**Arabidopsis thaliana SAM2 (S-adenosylmethionine synthase 2)**

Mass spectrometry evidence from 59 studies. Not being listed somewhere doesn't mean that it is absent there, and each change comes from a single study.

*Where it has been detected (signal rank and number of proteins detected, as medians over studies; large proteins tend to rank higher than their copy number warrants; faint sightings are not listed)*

• cell suspension culture | rank 99 of 4800 (1 study)
• mature pollen | rank 200 of 3700 (1 study)
• seedling (Arabidopsis thaliana with Actinacidiphila bryophytorum) | rank 240 of 2400 (1 study)
• seedling (Arabidopsis thaliana with Actinacidiphila cocklensis) | rank 250 of 2400 (1 study)
• seedling | rank 410 of 3800 (20 studies, middle half 220 to 830)
• root | rank 620 of 5700 (6 studies, 180 to 1700)
• rosette | rank 490 of 2500 (3 studies, 320 to 520)
• cultured cells | rank 690 of 3500 (3 studies, 350 to 3800)
• whole plant | rank 900 of 4600 (5 studies, 510 to 2300)
• shoot | rank 890 of 4400 (5 studies, 340 to 3300)
• leaf | rank 870 of 2700 (10 studies, middle half 790 to 940)
• embryo | rank 730 of 1900 (1 study)
• leaf epidermis | rank 1700 of 3700 (1 study)
• leaf epidermis (Arabidopsis thaliana with Fusarium graminearum) | rank 2300 of 3600 (1 study)
• seed | rank 3700 of 7800 (1 study)

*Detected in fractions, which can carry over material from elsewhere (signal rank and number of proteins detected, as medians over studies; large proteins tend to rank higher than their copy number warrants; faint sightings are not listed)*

• cell suspension culture, soluble fraction | rank 41 of 6000 (1 study)
• hypocotyl, cytosol | rank 79 of 2900 (1 study)
• hypocotyl, membranes | rank 120 of 910 (1 study)
• root, plasma membrane | rank 690 of 4800 (1 study)

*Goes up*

• Arabidopsis thaliana suspension cell cultures; phosphate vs phosphate-starved: 1.6x (n=4)
• roots of Arabidopsis thaliana seedlings; G. diazotrophicus PAL5 volatiles (21 days) vs no volatiles: 2.1x (n=3)
• seeds of Arabidopsis thaliana Col-0; 26 h vs 6 h after imbibition: 5.2x (n=3)
• seeds of Arabidopsis thaliana Col-0; 48 h vs 26 h after imbibition: 13x (n=3)

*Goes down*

• rosette leaves of hydroponically grown Arabidopsis thaliana Col-0 plants; iron deficiency vs control: 1.9x (n=4)
• rosette leaves of hydroponically grown Arabidopsis thaliana Col-0 plants; simultaneous copper and iron deficiency vs control: 1.9x (n=4)
• leaves of 5-week-old Arabidopsis thaliana Col-0 plants; 8 h high light vs normal light: 2.2x (n=4)
• whole seedlings of Arabidopsis thaliana Col-0 grown 3 days in the dark; 24 h white light vs 0 h (etiolated): 1.8x (n=3)
• whole seedlings of Arabidopsis thaliana Col-0 grown 3 days in the dark; 48 h white light vs 0 h (etiolated): 1.8x (n=3)
• whole seedlings of Arabidopsis thaliana Col-0 grown 3 days in the dark; 72 h white light vs 0 h (etiolated): 2.1x (n=3)
• whole seedlings of Arabidopsis thaliana Col-0 grown 3 days in the dark; 96 h white light vs 0 h (etiolated): 2.1x (n=3)
• Arabidopsis thaliana Col-0 plants; carbon starvation vs control with carbon: 1.9x (n=4)
• Arabidopsis thaliana plants; carbon starvation vs control with carbon, in atg5 knockout: 2.3x (n=4)
• Arabidopsis thaliana plants; carbon starvation vs control with carbon, in atg7 knockout: 1.8x (n=4)
• Arabidopsis thaliana plants; carbon starvation vs control with carbon, in atg8 nine-gene mutant: 1.7x (n=4)

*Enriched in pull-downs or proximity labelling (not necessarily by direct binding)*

• pull-downs from leaves of four-week-old Arabidopsis thaliana plants 24 h after inoculation with Pseudomonas syringae pv. maculicola ES4326; K48-linked tetraubiquitin pull-down vs monoubiquitin: 2x (n=3)
• anti-GFP pull-downs of granule-enriched lysate from Arabidopsis thaliana seedlings grown in liquid culture at room temperature; GAPCP1-GFP pull-down vs GFP alone: 3x (n=4)
• immunoprecipitates from mitochondria-enriched fractions of Arabidopsis thaliana seedlings; RPL18 pull-down vs Col-0 control: quantified only in RPL18 IP (n=2)
• streptavidin pull-downs from 7-day-old Arabidopsis thaliana seedlings expressing TurboID-Venus-ROP6 vs streptavidin pull-downs from 7-day-old Arabidopsis thaliana seedlings expressing TurboID-YFP; TurboID-ROP6 pull-down vs TurboID-YFP alone, both mock-treated: 4.2x (n=3)